# Rybp RING1 and YY1-binding protein in Mus musculus [Q8CCI5]

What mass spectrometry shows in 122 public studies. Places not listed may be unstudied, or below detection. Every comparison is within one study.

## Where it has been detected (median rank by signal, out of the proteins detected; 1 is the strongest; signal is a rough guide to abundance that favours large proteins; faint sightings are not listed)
  CGR8 cells  rank 960 of 6000 (1 study)
  pluripotent stem cells  rank 2200 of 7000 (1 study)
  Neuro-2a cells  rank 2200 of 5500 (2 studies, 2100 to 2200)
  round spermatids  rank 2400 of 6100 (2 studies, 730 to 4100)
  embryonic stem cells  rank 2200 of 5000 (23 studies, middle half 1900 to 2800)
  cancer-associated fibroblasts  rank 2500 of 5500 (1 study)
  NIH-3T3 cells  rank 3000 of 6800 (3 studies, 2700 to 4500)
  blastocyst  rank 2400 of 4400 (3 studies, 2100 to 3800)
  KP-1 cells  rank 2200 of 3600 (1 study)
  spinal cord neural stem cells  rank 2700 of 5400 (1 study)
  microglia  rank 3100 of 7200 (4 studies, 1000 to 6700)
  spinal cord stem cell cultures  rank 3300 of 7700 (1 study)
  kidney glomerulus  rank 3600 of 8800 (1 study)
  neural retina  rank 2800 of 5300 (1 study)
  retina  rank 2700 of 4600 (4 studies, 1900 to 3000)
  gastruloids  rank 2800 of 5000 (1 study)
  embryonic cerebral cortex  rank 3000 of 5300 (1 study)
  pancreatic cancer organoids  rank 2900 of 5100 (1 study)
  glomerular endothelial cells  rank 2600 of 4000 (1 study)
  glomerulus  rank 3500 of 7400 (2 studies, 2300 to 4800)
  kidney  rank 3400 of 6800 (3 studies, 2500 to 5800)
  lung neutrophils  rank 2700 of 4000 (2 studies, 2600 to 2800)
  IMG microglial cells  rank 3700 of 7700 (2 studies, 2800 to 4700)
  ML-1 cells  rank 3600 of 7000 (1 study)
  B16 cells  rank 3200 of 5600 (1 study)
  Pfa1 cells  rank 2800 of 4100 (1 study)
  ovary  rank 3900 of 7900 (1 study)
  spinal cord macrophages  rank 4100 of 8400 (1 study)
  bone marrow neutrophils  rank 2900 of 4200 (1 study)
  small cell lung cancer cells  rank 3400 of 5700 (1 study)
  embryo  rank 3400 of 5700 (1 study)
  liver sinusoidal endothelial cells  rank 3700 of 6500 (1 study)
  leukemia stem cells  rank 3600 of 6100 (2 studies, 2400 to 4700)
  retinal progenitor cells  rank 3200 of 4700 (1 study)
  pancreas  rank 4200 of 7900 (1 study)
  forebrain excitatory neurons  rank 3200 of 4700 (1 study)
  testis  rank 4600 of 9600 (2 studies, 4200 to 5000)
  colon epithelial cells  rank 4000 of 7300 (2 studies)
  CD4+ T cells  rank 4100 of 7400 (3 studies, 3900 to 5200)
  spermatocytes  rank 3900 of 7000 (1 study)
  pancreatic cancer cells  rank 4100 of 7100 (1 study)
  MH22a cells  rank 3900 of 6300 (1 study)
  cortical neurons  rank 4100 of 7000 (2 studies, 3300 to 5000)
  CD8+ T cells  rank 4100 of 6900 (4 studies, 3800 to 5200)
  E0771 cells  rank 3800 of 6000 (1 study)
  brain  rank 4600 of 8300 (2 studies, 3000 to 6100)
  head  rank 3800 of 5800 (1 study)
  muscle stem cells  rank 4200 of 6900 (1 study)
  T cells  rank 4400 of 7400 (1 study)
  peritoneal macrophages  rank 4200 of 6800 (1 study)
  liver  rank 4600 of 8100 (2 studies, 2800 to 6400)
  embryo head  rank 4500 of 7400 (1 study)
  lung  rank 3900 of 5700 (3 studies, 1500 to 5100)
  hepatoma cells  rank 4900 of 8600 (1 study)
  spermatogonia  rank 4500 of 7300 (1 study)
  B cells  rank 4200 of 6000 (1 study)
  BV-2 cells  rank 4200 of 6200 (3 studies, 3900 to 4600)
  posterior presomitic mesoderm  rank 4700 of 7400 (1 study)
  lymph node T cells  rank 4600 of 7000 (1 study)
  anterior presomitic mesoderm  rank 4800 of 7500 (1 study)
  blood progenitor cells  rank 5000 of 8300 (1 study)
  somites  rank 4800 of 7500 (1 study)
  bone marrow inflammatory monocytes  rank 4600 of 6700 (1 study)
  B16-F10 cells  rank 4900 of 7400 (1 study)

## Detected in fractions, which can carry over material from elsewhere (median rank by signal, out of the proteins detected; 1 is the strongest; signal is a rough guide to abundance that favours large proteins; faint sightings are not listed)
  embryonic stem cells, acid-extracted histones  rank 230 of 1200 (1 study)
  embryonic stem cells, nuclear extract  rank 540 of 3200 (2 studies, 490 to 590)
  embryonic stem cells, nucleus  rank 710 of 4900 (2 studies, 630 to 780)
  embryonic stem cells, chromatin  rank 840 of 2900 (3 studies, 530 to 1100)
  pluripotent stem cells, chromatin  rank 1300 of 5600 (1 study)

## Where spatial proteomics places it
  nuclear chromatin  E14TG2a cells
  chromatin  E14TG2a cells

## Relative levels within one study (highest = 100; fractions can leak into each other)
  microglia 100, BV-2 cells 23
  fractions of neural stem cells: nucleus 100, whole 26, cytosol 13

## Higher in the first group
  blastocysts from C57BL/6J female x PWK/PhJ male mice, cultured in vitro from 8-cell embryos vs full-grown oocytes of C57BL/6J female mice | blastocyst vs full-grown oocyte | quantified only in Blastocyst (n=2)
  chromatin purified by SPACE from 46C mouse embryonic stem cells | 2i + LIF medium vs serum + LIF medium | 1.7× (n=2)
  immortalized adult-derived mouse microglial (IMG) cells | LPS (24 h) vs untreated, in wild type cells | 1.6× (n=3)
  immortalized adult-derived mouse microglial (IMG) cells | LPS (24 h) vs untreated, in Kdm5b knockout cells | 1.8× (n=3)
  Lin-negative leukemia stem cells sorted from spleens of leukemic mice | Slc6a6 (TauT) knockout vs wild type | 1.7× (n=5)
  mouse embryonic fibroblast (MEF) cells | osmotic stress (sucrose 450 mosm/L, 24 h) vs control medium, both mock transfected | 2.6× (n=5)
  oocytes isolated from mouse ovaries | postnatal day 15 vs day 10 | 3.1× (n=6)

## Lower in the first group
  B cells purified from lymph nodes of adult C57BL/6 mice | anti-IgM (40 h) vs naive | 1.7× (n=3)
  CD8+ T cells from wild-type mice | CD3/CD28 stimulation for 48 h vs not stimulated, Foxk1 knockout | 1.6× (n=4)
  EpCAM+ colonic epithelial cells sorted from distal colon of C57BL/6 mice | wild-type C. rodentium-attached cells (6 dpi) vs uninfected | 1.6× (n=3)
  EpCAM+ colonic epithelial cells sorted from distal colon of C57BL/6 mice | CRM12 C. rodentium-attached cells (6 dpi) vs uninfected | 1.7× (n=3)
  mouse E14Tg2a embryonic stem cells | serum/LIF steady state vs 2iL ground state | 1.6× (n=3)
  mouse embryonic stem cell-derived gastruloids | 72 h vs 0 h | 1.5× (n=3)
  mouse embryonic stem cell-derived gastruloids | 96 h vs 0 h | 1.7× (n=3)
  mouse embryonic stem cell-derived gastruloids | 120 h vs 0 h | 1.7× (n=3)
  J774.2 mouse macrophage cells | Mycobacterium tuberculosis infection (MOI 5, 24 h) vs uninfected | 1.6× (n=3)
  primary hepatocytes isolated from liver of adult male C57BL/6NTac mice and 2D-cultured vs liver of adult male C57BL/6NTac mice | 24 h 2D culture of primary hepatocytes vs whole liver | 3× (n=8)
  sorted male germ cells from mouse testis | zygotene vs leptotene spermatocytes | 1.6× (n=3)

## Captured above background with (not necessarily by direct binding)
  anti-HA pull-downs from mouse B3 pre-B cells | HA-IKZF1 wild-type pull-down vs control cells pull-down | quantified only in IKZF1 wild type (n=3)
  streptavidin pull-downs of EdU-labelled DNA-bound proteins from murine polyomavirus-infected C57 mouse embryonic fibroblasts | EdU pulse-chase (2 h) vs DMSO control with 2 h chase | quantified only in Chase EdU (n=5)
  anti-FLAG pull-downs from crosslinked chromatin of mouse embryonic stem cells | Morc3-3xFLAG pull-down vs untagged control pull-down | quantified only in Morc3-FLAG (n=3)

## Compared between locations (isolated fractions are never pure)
  fractions of E14 mouse embryonic stem cells | nuclear extract vs cytosolic fraction | quantified only in Nuclear extract (n=2)
  mouse neural stem cells | nucleus vs whole cell input | 3.9× higher (n=4)
  mouse neural stem cells | nucleus vs cytosol | 7.3× higher (n=4)
  Mus musculus | podocytes vs endothelial cells | 2× lower (n=5)

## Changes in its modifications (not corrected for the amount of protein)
  S123 phosphorylation (Q8CCI5): mouse Ba/F3 pro-B cells expressing JAK2 V617F | MEK inhibitor vs DMSO | quantified only in DMSO (n=4)
  S123 phosphorylation (Q8CCI5): Erk1-knockout, Erk2-null mouse embryonic stem cells expressing analogue-sensitive Erk2 Q103A and inducible cRAF-ErT2 | 4OHT induction of cRAF-ErT2 (2 h) vs non-induced, both with DMSO | 1.5× lower (n=3)
  S127 phosphorylation (Q8CCI5): mouse Ba/F3 pro-B cells expressing JAK2 | JAK2 V617F vs wild-type JAK2, both untreated | 1.9× higher (n=4)
  S127 phosphorylation (Q8CCI5): mouse Ba/F3 pro-B cells expressing JAK2 V617F | MEK inhibitor vs DMSO | 2× lower (n=4)
  S127 phosphorylation (Q8CCI5): mouse Ba/F3 cells expressing FLT3-ITD with the insertion in the juxtamembrane domain | quizartinib (24 h) vs untreated | 2.2× higher (n=4)
  S127 phosphorylation (Q8CCI5): mouse embryonic stem cells (E14TG2a) differentiated towards epiblast-like cells | 72 h of epiblast-like cell induction vs untreated | 2.3× lower (n=4)
  S127 phosphorylation (Q8CCI5): mouse embryonic stem cells grown in SILAC medium | etoposide (0.5 µM, 4 h) vs untreated | 2.2× higher (n=2)
  S127 phosphorylation (Q8CCI5): Erk1-knockout, Erk2-null mouse embryonic stem cells expressing analogue-sensitive Erk2 Q103A and inducible cRAF-ErT2 | 4OHT induction of cRAF-ErT2 (2 h) vs non-induced, both with DMSO | 1.6× lower (n=3)
  S130 phosphorylation (Q8CCI5): mouse Ba/F3 pro-B cells expressing JAK2 | JAK2 V617F vs wild-type JAK2, both untreated | quantified only in V617F untreated (n=4)
  S130 phosphorylation (Q8CCI5): mouse Ba/F3 pro-B cells expressing JAK2 V617F | MEK inhibitor vs DMSO | 2.1× lower (n=4)
  S130 phosphorylation (Q8CCI5): Erk1-knockout, Erk2-null mouse embryonic stem cells expressing analogue-sensitive Erk2 Q103A and inducible cRAF-ErT2 | 4OHT induction of cRAF-ErT2 (2 h) vs non-induced, both with DMSO | 1.7× lower (n=3)
  S130 phosphorylation (UID123492): mouse IB10 embryonic stem cells | 1 Gy X-rays vs unirradiated, 5 min after irradiation | 3.3× higher (n=6)
  S130 phosphorylation (UID123492): mouse IB10 embryonic stem cells | 0.1 Gy X-rays vs unirradiated, 0.5 h after irradiation | 2.9× higher (n=6)
  S214 phosphorylation (Q8CCI5): mouse embryonic stem cells (E14TG2a) differentiated towards epiblast-like cells | 72 h of epiblast-like cell induction vs untreated | 2.6× higher (n=4)
  S227 phosphorylation (Q8CCI5): mouse 3T3-L1 adipocytes differentiated in culture | TNF vs untreated, both insulin-stimulated | 3.6× higher (n=4)
  S227 phosphorylation (Q8CCI5): mouse 3T3-L1 adipocytes differentiated in culture | TNF vs untreated, both unstimulated | 2.3× higher (n=4)
  S227 phosphorylation (Q8CCI5): mouse Ba/F3 cells expressing FLT3-ITD with the insertion in the juxtamembrane domain | quizartinib (24 h) vs untreated | 2.2× lower (n=4)
  S227 phosphorylation (Q8CCI5): mouse embryonic stem cells grown in SILAC medium | etoposide (0.5 µM, 4 h) vs untreated | 1.5× lower (n=2)
  S99 phosphorylation (Q8CCI5): mouse 3T3-L1 adipocytes differentiated in culture | chronic insulin vs untreated, both insulin-stimulated | 1.6× higher (n=4)
  S99 phosphorylation (Q8CCI5): mouse 3T3-L1 adipocytes differentiated in culture | TNF vs untreated, both insulin-stimulated | 1.6× higher (n=4)
  S99 phosphorylation (Q8CCI5): mouse 3T3-L1 adipocytes differentiated in culture | TNF vs untreated, both unstimulated | 1.5× higher (n=4)
  S99 phosphorylation (UID52775): mouse IB10 embryonic stem cells | 1 Gy X-rays vs unirradiated, 4 h after irradiation | 1.6× lower (n=6)
  S99 phosphorylation (Q8CCI5): hippocampus of adult male C57BL/6N mice | pilocarpine-induced status epilepticus vs mock treatment, both 4 h after, diazepam given to both | 1.3× lower (n=4)
  T186 phosphorylation (Q8CCI5): mouse 3T3-L1 adipocytes differentiated in culture | insulin (100 nM, 10 min) vs no insulin, in control cells | 5.2× higher (n=6)
  T215 phosphorylation (Q8CCI5): mouse embryonic stem cells (E14TG2a) differentiated towards epiblast-like cells | 72 h of epiblast-like cell induction vs untreated | 2.6× higher (n=4)